== Gallus gallus GATD3AL2 – Uncharacterized protein [E1C2F4] ==

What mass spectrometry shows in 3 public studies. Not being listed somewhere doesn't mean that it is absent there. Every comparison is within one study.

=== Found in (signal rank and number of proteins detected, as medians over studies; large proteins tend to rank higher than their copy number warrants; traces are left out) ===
- bursa of Fabricius (Gallus gallus with Reticuloendotheliosis virus)  #1500 of 5600 (1 study)

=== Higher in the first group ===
- chondrogenic micromass cultures from chicken embryonic limb bud chondroprogenitor cells | day 15 vs day 1 of chondrogenic culture | quantified only in Day 15 (n=3)
- chondrogenic micromass cultures from chicken embryonic limb bud chondroprogenitor cells | day 6 vs day 1 of chondrogenic culture | quantified only in Day 6 (n=3)

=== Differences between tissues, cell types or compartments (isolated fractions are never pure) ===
- Gallus gallus embryo cells | migrasomes (collagen) vs cell body | 2.9x lower (n=3)
- Gallus gallus embryo cells | migrasomes (trypsin) vs cell body | 1.6x lower (n=2)